# Rattus norvegicus Kifc1 – Kinesin-like protein KIFC1 [Q5XI63]

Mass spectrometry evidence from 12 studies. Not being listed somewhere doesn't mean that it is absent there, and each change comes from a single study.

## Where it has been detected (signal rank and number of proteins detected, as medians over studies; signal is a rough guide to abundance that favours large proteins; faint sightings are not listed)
- heart primordium	no. 1400 of 7200 (1 study)
- R28 cells	no. 1300 of 4200 (1 study)
- INS-1 832/13 cells	no. 1100 of 3200 (1 study)
- primitive heart tube	no. 2000 of 7100 (1 study)
- INS-1 cells	no. 1900 of 5000 (1 study)
- PC12 cells	no. 2000 of 3900 (1 study)
- thymus	no. 2300 of 3800 (1 study)
- INS-1E cells	no. 4300 of 10000 (1 study)
- spermatocytes	no. 2800 of 4300 (1 study)
- testis	no. 3300 of 5600 (1 study)

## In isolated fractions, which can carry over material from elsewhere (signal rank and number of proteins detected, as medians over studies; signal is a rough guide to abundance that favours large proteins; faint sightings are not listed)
- INS-1E cells, nucleus	no. 2200 of 9300 (1 study)
- INS-1E cells, membranes	no. 2300 of 9300 (1 study)

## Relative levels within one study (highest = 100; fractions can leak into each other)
- fractions of INS-1E cells: nucleus 100, membranes 89, whole 35, cytoplasm 6

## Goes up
- lung tissue of rats; 24 h after oleic acid vs before treatment: 2.8x (n=3)

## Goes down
- rat INS-1E insulinoma cells; palmitate 0.4 mM (24 h) vs untreated: 1.4x (n=2)
- membrane-enriched fraction of rat L6 myoblast cell line differentiated into myotubes; 3 days of differentiation vs undifferentiated myoblasts: 1.5x (n=3)

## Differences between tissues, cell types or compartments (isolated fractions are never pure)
- Rattus norvegicus INS-1E cells; cytoplasm vs total lysate: 8.8x lower (n=3)
- Rattus norvegicus INS-1E cells; membrane fraction vs total lysate: 2.1x higher (n=3)
- Rattus norvegicus INS-1E cells; nucleus vs total lysate: 2.7x higher (n=3)